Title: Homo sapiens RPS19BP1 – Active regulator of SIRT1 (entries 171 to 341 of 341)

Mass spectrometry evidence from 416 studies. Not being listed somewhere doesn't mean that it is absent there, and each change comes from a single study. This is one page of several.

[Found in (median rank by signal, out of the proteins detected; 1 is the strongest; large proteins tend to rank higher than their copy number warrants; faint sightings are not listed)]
• skin tumor: #4000 of 6500 (1 study)
• SIG-M5 cells: #3800 of 5800 (1 study)
• osteoblasts: #4200 of 7100 (1 study)
• H460 cells: #4100 of 6500 (1 study)
• brain endothelial cells: #4600 of 8500 (1 study)
• HEK293 Flp-In cells: #4700 of 8400 (1 study)
• Calu-3 cells (Homo sapiens with Severe acute respiratory syndrome coronavirus 2): #4400 of 7400 (3 studies, 3800 to 4700)
• JJN-3 cells: #4700 of 8400 (1 study)
• JeKo-1 cells: #3800 of 5500 (1 study)
• HUVEC-CS cells: #3900 of 5900 (1 study)
• AML cells: #3900 of 5700 (1 study)
• T47D cells: #3900 of 5900 (1 study)
• LNCaP AI cells: #4200 of 6700 (1 study)
• lymphoma cell lines: #4900 of 9100 (1 study)
• MRC-5 cells (Homo sapiens with Simian adenovirus Y25 with Severe acute respiratory syndrome coronavirus 2): #4000 of 5900 (1 study)
• microglia: #4400 of 7200 (1 study)
• HEL92.1.7 cells: #4000 of 5800 (1 study)
• breast: #4000 of 5900 (1 study)
• NCI-H660 cells: #5100 of 9500 (1 study)
• skin organoid epidermis: #4400 of 7100 (1 study)
• TT cells: #4700 of 8100 (1 study)
• A-498 cells: #4500 of 7400 (1 study)
• EBC-1 cells: #4400 of 7100 (1 study)
• kidney endothelial cells: #4900 of 8500 (1 study)
• SW1463 cells: #4900 of 8600 (1 study)
• Huh7 cells (Homo sapiens with MERS coronavirus): #4400 of 6900 (1 study)
• TEX cells: #4400 of 6800 (1 study)
• MM.1S cells: #4400 of 6900 (4 studies, 2600 to 5600)
• MEL202 R625G-DEG cells: #4700 of 7900 (1 study)
• HFFF2 cells: #4400 of 6700 (1 study)
• ovarian clear cell carcinoma cells: #4200 of 6100 (1 study)
• aortic endothelial cells: #5000 of 8600 (1 study)
• A549 cells (Homo sapiens with Simian adenovirus Y25 with Severe acute respiratory syndrome coronavirus 2): #4300 of 6400 (1 study)
• ARPE-19 cells: #4900 of 8300 (1 study)
• BT-20 cells: #4900 of 8100 (1 study)
• exocrine pancreas: #4500 of 6700 (1 study)
• SK-N-BE(2) cells: #4400 of 6600 (2 studies, 3600 to 5300)
• urothelial cells: #4800 of 7500 (1 study)
• lung endothelial cells: #5100 of 8500 (1 study)
• hESC-derived organoids: #4700 of 7200 (1 study)
• pancreas: #4400 of 6200 (1 study)
• urothelial cells (Homo sapiens with BK polyomavirus): #4800 of 7500 (1 study)
• medulloblastoma: #4900 of 7700 (2 studies, 4700 to 5100)
• KCNR cells: #5200 of 8700 (1 study)
• renal proximal tubular epithelial cells (Homo sapiens with BK polyomavirus): #4800 of 7500 (1 study)
• medulloblastoma tumor: #5100 of 8300 (1 study)
• HFFF-TERT fibroblasts (Homo sapiens with Human betaherpesvirus 5): #5000 of 7800 (1 study)
• Ramos cells: #4600 of 6700 (2 studies, 4500 to 4700)
• renal proximal tubular epithelial cells: #4900 of 7500 (1 study)
• A549-hACE2 cells: #4700 of 6700 (1 study)
• patient-derived tumoroids: #4600 of 6600 (1 study)
• cardiac endothelial cells: #5300 of 8400 (1 study)
• VCaP cells: #4800 of 7100 (1 study)
• ovarian tumor: #4900 of 7300 (1 study)
• valve interstitial cells: #5100 of 7600 (1 study)
• liver endothelial cells: #5400 of 8400 (1 study)
• embryoid bodies: #5000 of 7200 (1 study)
• NALM-6 cells: #5400 of 8100 (1 study)
• blood outgrowth endothelial cells: #5500 of 8300 (1 study)
• KBM-7 cells: #5300 of 7500 (1 study)
• COR-L24 cells: #5600 of 8500 (1 study)
• MAST109 cells: #5800 of 8700 (1 study)
• kidney tubular epithelial cells: #6100 of 9200 (1 study)

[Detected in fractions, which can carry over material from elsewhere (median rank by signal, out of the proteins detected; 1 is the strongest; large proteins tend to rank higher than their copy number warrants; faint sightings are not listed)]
• HCT116 cells, nucleoli: #180 of 970 (1 study)
• U2OS cells, chromatin: #730 of 4400 (2 studies, 400 to 1100)
• HEK293 cells, Sarkosyl-soluble fraction: #700 of 3300 (1 study)
• HEK293F cells, nucleus: #880 of 5100 (1 study)
• HEK293 cells, chromatin: #890 of 4500 (1 study)
• foreskin fibroblasts, nucleus: #890 of 4500 (1 study)
• iPSC-derived cardiac fibroblast matrix, decellularized extracellular matrix: #1000 of 5700 (1 study)

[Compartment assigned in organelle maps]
• nucleus: U2OS cells, NCI-H1975 cells, NCI-H2009 cells, NCI-H727 cells, Flp-In 293 cells, iNeurons
• nucleus, including nucleolus: HCC827 cells, U251 cells

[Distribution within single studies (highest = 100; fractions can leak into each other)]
• SU.86.86 cells 100, KYSE-270 cells 87, TT cells 38, COR-L24 cells 26
• induced pluripotent stem cells 100, HUVEC 16, iPSC-derived endothelial cells 14
• HepG2 cells 100, HLE cells 96, PLC/PRF/5 cells 89, HLF cells 89, down to SNU-387 cells 35
• HepG2 cells 100, HLE cells 96, PLC/PRF/5 cells 89, HLF cells 89, down to SNU-387 cells 34
• fractions of neural stem cells: nucleus 100, whole 46, cytosol 21

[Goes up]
• primary B cells isolated from human peripheral blood and cultured | EBV infection (2 days) vs uninfected | 1.5× (n=3)
• primary B cells isolated from human peripheral blood and cultured | EBV infection (4 days) vs uninfected | 1.3× (n=3)
• cultured human cells (FamB set) | Torin plus ATR inhibitor vs Torin alone | 1.4× (n=4)
• microdissected parenchymal regions of pancreas from pancreatic ductal adenocarcinoma patients | neoplastic parenchyma vs histologically healthy acinar parenchyma | 2.4× (n=9)
• laser-microdissected epithelial cells from human fallopian tube lesions and high-grade serous carcinoma | invasive carcinoma vs FOXJ1-negative epithelium | 1.7× (n=6)
• patient-derived GNS166 glioma stem cells cultured as adherent neural stem cell cultures | 5 µM FRB44 vs untreated | 1.6× (n=4)
• human HEK293T cells | NDUFAF1 knockout vs wild type | 1.7× (n=3)
• human HEK293T cells | NDUFB3 knockout vs wild type | 1.8× (n=3)
• human HFFF-TERT fibroblasts | MG132 (from 2 h after infection) vs no MG132, in vaccinia virus infection at 12 h | 1.4× (n=3)
• human HMC3 microglial cells | narciclasine (24 h) vs DMSO | 1.5× (n=3)
• human HMC3 microglial cells | Torin2 (24 h) vs DMSO | 1.5× (n=3)
• human HT-29 colorectal adenocarcinoma cells | 25 µM mitragynine (24 h) vs DMSO vehicle | 1.8× (n=5)
• human HT-29 colorectal adenocarcinoma cells | 50 µM mitragynine (24 h) vs DMSO vehicle | 2.3× (n=5)
• human induced pluripotent stem cells 201B7 vs human dermal fibroblasts HDF1388 in culture | iPSC 201B7 vs parental dermal fibroblasts | 1.8× (n=3)
• lysosomes isolated by Lyso-IP from human K562 CRISPRi cells (total lysosomal extract) | MYLIP knockdown vs non-targeting control | 2× (n=3)
• IL-2 expanded human MAIT cells isolated from blood and cultured | stimulation (anti-CD3/CD28, IL-12, IL-18, 18 h) vs IL-2 only | 1.6× (n=4)
• human induced pluripotent stem cell-derived retinal pigment epithelium monolayers | 12 h after enzymatic dissociation vs undissociated monolayer | 1.6× (n=3)
• human induced pluripotent stem cell-derived retinal pigment epithelium monolayers | 48 h after enzymatic dissociation vs undissociated monolayer | 1.8× (n=3)
• in vitro differentiated human SGBS adipocytes | rosiglitazone vs DMSO (8 days) | 1.6× (n=3)
• in vitro stimulated primary human T cells | chronic vs acute stimulation at day 6 | 4.1× (n=3)

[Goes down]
• human ASC/TERT1 adipose-derived mesenchymal stem cells carrying an empty vector | osteogenic induction for 14 days vs growth medium (day 0), mock control cells | 1.9× (n=3)
• differentiated epithelial cells of human colon organoids grown in vitro vs stem cells of human colon organoids grown in vitro | differentiated cells vs stem cells | 1.5× (n=3)
• 10-week cortical organoids differentiated from human induced pluripotent stem cells vs human induced pluripotent stem cells (UCLiOO017-A-1 line) | cortical organoids (IDMA medium) vs undifferentiated iPSCs | quantified only in iPSC (n=3)
• human neural stem cells differentiated in culture for 14 days vs human neural stem cells in culture | 14 days of differentiation (PBS) vs undifferentiated | 3.1× (n=3)
• embryoid bodies differentiated from human HS980 embryonic stem cells vs human HS980 embryonic stem cells | embryoid body differentiation vs undifferentiated stem cells | 1.3× (n=3)
• human HCC827 lung adenocarcinoma cells | gefitinib-resistant HCC827/GR vs parental HCC827 | 4.4× (n=3)
• human HEK293 cells | FLAG-UPF3A overexpression vs wild type | quantified only in wild type (n=4)
• human HEK293T cells | chronic heat stress 39 °C for 4 days vs 37 °C, Hsp90α knockout | 2.4× (n=3)
• human HEK293T cells | chronic heat stress 39 °C for 4 days vs 37 °C, Hsp90β knockout | 1.8× (n=3)
• CD34-positive hematopoietic stem cells from mobilized peripheral blood of healthy donors, expanded in vitro | 14 days on 2D polystyrene vs day 0 | 2.1× (n=4)
• CD34-positive hematopoietic stem cells from mobilized peripheral blood of healthy donors, expanded in vitro | 14 days on 3D PDMS scaffolds vs day 0 | 2.7× (n=4)
• human HT-1080 fibrosarcoma cells | miR-940 overexpression vs control pre-miR transfection | 1.5× (n=4)
• human HT-1080 cells | PSTK knockout vs wild type | 1.6× (n=5)
• proliferative early-passage human IMR90 lung fibroblasts | DMAG-17 (3 days) vs untreated | 1.8× (n=3)
• human hiPSC-derived Ngn2-induced neurons vs human hiPSCs | Ngn2-induced neurons (18 days) vs hiPSCs | 20× (n=2)
• H9 human embryonic stem cells differentiating into induced neurons by NGN2 induction | day 1 vs day 0 of neuronal differentiation | 2.1× (n=2)
• H9 human embryonic stem cells differentiating into induced neurons by NGN2 induction | day 2 vs day 0 of neuronal differentiation | 2.7× (n=2)
• H9 human embryonic stem cells differentiating into induced neurons by NGN2 induction | day 4 vs day 0 of neuronal differentiation | 3.4× (n=2)
• H9 human embryonic stem cells differentiating into induced neurons by NGN2 induction | day 6 vs day 0 of neuronal differentiation | 5.3× (n=2); this study has 3 more such comparisons
• human iPSC-derived cells carrying doxycycline-inducible NGN2, cultured feeder-free | day 7 of neuronal induction vs undifferentiated iPSCs | 2.1× (n=3)
• human iPSC-derived cells carrying doxycycline-inducible NGN2, cultured feeder-free | day 14 of neuronal induction vs undifferentiated iPSCs | 1.8× (n=3)
• human iPSC-derived endothelial cells vs human induced pluripotent stem cells | iPSC-derived endothelial cells (day 21) vs undifferentiated iPSCs | 6.6× (n=3)
• human induced pluripotent stem cells differentiated into keratinocytes in culture | day 17 of differentiation vs day 0 | 2.1× (n=5)
• human KOLF2.1J iPSCs differentiated into neurons in culture | day 3 of neuronal differentiation vs undifferentiated iPSCs | 1.7× (n=5)
• human KOLF2.1J iPSCs differentiated into neurons in culture | day 7 of neuronal differentiation vs undifferentiated iPSCs | 1.9× (n=5)
• human KOLF2.1J iPSCs differentiated into neurons in culture | day 10 of neuronal differentiation vs undifferentiated iPSCs | 3.1× (n=5)
• human KOLF2.1J iPSCs differentiated into neurons in culture | day 14 of neuronal differentiation vs undifferentiated iPSCs | 2.6× (n=5); this study has 2 more such comparisons
• human Ff-I01 iPSCs differentiated into hepatocyte-like cells in 2D culture | day 21 of differentiation vs day 0 iPSCs | 1.6× (n=3)
• human LM3 hepatocellular carcinoma cells | MALAT1 knockdown vs negative control | 4.8× (n=3)
• human LNCaP cells | compound T (48 h) vs DMSO | 1.6× (n=3)
• human LUHMES cells differentiated towards neurons in culture | day 15 of differentiation vs day 0, wild type | 3.7× (n=3)
• human MDA-MB-231 triple-negative breast cancer cells | cisplatin-resistant vs cisplatin-sensitive | 1.5× (n=3)
• human MDA-MB-231 breast cancer cells | palbociclib (7 days) vs DMSO, in serum-containing medium | 2.5× (n=2)
• human MDA-MB-231 breast cancer cells | palbociclib (7 days) vs DMSO, serum-free medium for the last 24 h | 2× (n=3)
• human MV4-11 leukemia cells | PROTAC 43 (100 nM, 5 h) vs DMSO | 1.7× (n=4)
• human MV4-11 leukemia cells | PROTAC 5a1 plus PROTAC 43 (100 nM each, 5 h) vs DMSO | 1.6× (n=4)
• human MV4-11 leukemia cells | PROTAC 43 pretreatment vs DMSO pretreatment, both followed by a1dj (10 nM, 2 h) | 1.6× (n=4)
• human NCI-H510 small cell lung cancer cells with doxycycline-inducible ONECUT2 | ONECUT2 induction with doxycycline vs uninduced | 2.4× (n=4)
• human OV231 ovarian cancer cells | wheldone (1 µM, 24 h) vs DMSO | 1.7× (n=3)
• human PaTu-8902 pancreatic cancer cells | 500 nM brequinar (24 h) vs DMSO | 1.6× (n=3)
• human PaTu-8902 pancreatic cancer cells | 5 uM brequinar (24 h) vs DMSO | 3.9× (n=3)
• human ReNcell neural stem cells differentiated into neurons | day 3 vs day 0 of neuronal induction, 2D culture | 1.6× (n=2)
• human ReNcell neural stem cells differentiated into neurons | day 8 vs day 0 of neuronal induction, 2D culture | 1.8× (n=2)
• human ReNcell neural stem cells differentiated into neurons | day 18 vs day 0 of neuronal induction, 2D culture | 1.4× (n=2)
• human RPE1 cells arrested in G1 with palbociclib | palbociclib alone (enlarged) vs palbociclib plus Torin1 for 6 days | 1.5× (n=3)
• human SH-SY5Y neuroblastoma cells | differentiated vs undifferentiated, wild type | 1.5× (n=3)
• human pluripotent stem cells differentiating into cerebral organoids | 8 days vs 0 min of differentiation | 1.3× (n=4)
• human SW1222 colorectal cancer cells | hypoxia vs normoxia, both at pH 7.4 | 1.8× (n=3)
• PMA-differentiated human THP-1 macrophages | MVA infection (12 h) vs mock-infected (12 h) | 2.3× (n=2)
• PMA-differentiated human THP-1 macrophages | MVA infection with cytosine arabinoside (12 h) vs mock-infected (12 h) | 2.2× (n=2)
• human U251 glioblastoma cells under continuous temozolomide treatment | temozolomide for 6 days vs untreated | 1.5× (n=5)
• human WI-38 fibroblast cells | aging vs control | 2×

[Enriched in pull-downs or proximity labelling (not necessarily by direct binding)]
• streptavidin pull-downs from human cultured cells expressing BirA*-Flag fusions | PHB2-BirA*-Flag pull-down vs BirA*-Flag alone | 5.2× (n=3)
• anti-GFP pull-downs from human HCT116 cells | RPS3A-GFP pull-down vs untagged control | 2.1× (n=3)
• streptavidin pull-downs from human HEK293 cells | EHMT2-BirA*Flag pull-down vs BirA*Flag alone | 6.9× (n=3)
• Af1521 macrodomain pull-downs from human HEK293T cells expressing YFP-PARP14 vs empty control-bead pull-downs from human HEK293T cells expressing YFP-PARP14 | Af1521 beads vs empty beads, with wild-type PARP14 expressed | 2.9× (n=5, technical repeats)
• Af1521 macrodomain pull-downs from human HEK293T cells expressing YFP-PARP14 vs empty control-bead pull-downs from human HEK293T cells expressing YFP-PARP14 | Af1521 beads vs empty beads, with macrodomain 1 mutant PARP14 expressed | 2.3× (n=5, technical repeats)
• RNA-binding protein pull-downs from human Jurkat T cells co-incubated with EVs from RBE cells | EV RNA-tagged pull-down vs control, 1 h co-incubation | 2.6× (n=3)
• anti-EdU/streptavidin pull-downs of repaired chromatin from hTert-immortalised human skin fibroblasts | UVC-irradiated EdU-labelled vs non-irradiated EdU-labelled | 2.9× (n=3)
• anti-EdU/streptavidin pull-downs of repaired chromatin from hTert-immortalised human skin fibroblasts | UVC-irradiated EdU-labelled vs UVC-irradiated unlabelled | 2.7× (n=3)

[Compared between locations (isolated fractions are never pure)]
• Homo sapiens CD4+ T cells | nucleus vs cytosol, resting cells | 6.3× higher (n=3)
• laser-microdissected epithelial cells from human fallopian tube lesions and high-grade serous carcinoma | FOXJ1-positive vs FOXJ1-negative epithelium | 1.8× lower (n=25)
• Homo sapiens | foreskin fibroblasts vs H9 embryonic stem cells | 1.5× lower (n=3)
• Homo sapiens | foreskin fibroblasts vs HS980 embryonic stem cells | 1.4× lower (n=3)
• Homo sapiens foreskin fibroblasts | nuclear vs cytoplasmic fraction, mock-infected | quantified only in Nucleus mock (n=3)
• Homo sapiens | HCT116 vs HCT15 cells, both with BSA vehicle | 1.5× higher (n=6)
• Homo sapiens HEK293F cells | nuclear fraction vs cytoplasmic fraction | 18× higher (n=4)
• Homo sapiens | HUVECs vs iPSCs | 4.7× lower (n=3)
• human neural stem cells | nucleus vs whole cell input | 2.2× higher (n=4)
• human neural stem cells | nucleus vs cytosol | 4.5× higher (n=4)
• Homo sapiens | RKO cells vs iPSCs | 1.4× higher (n=3)
• Homo sapiens | SCC-25 cells vs HSC-6 cells | 2.4× lower (n=3)

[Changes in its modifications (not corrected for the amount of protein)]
• S84 phosphorylation (Q86WX3): human RPE-1 retinal pigment epithelial cells | DYRK1A(WT)-SFB overexpression vs parental | 1.6× lower (n=4)
• T122 phosphorylation (Q86WX3): human pancreatic ductal adenocarcinoma cells | copanlisib plus subasumstat (24 h) vs vehicle control (24 h) | 1.6× higher (n=3)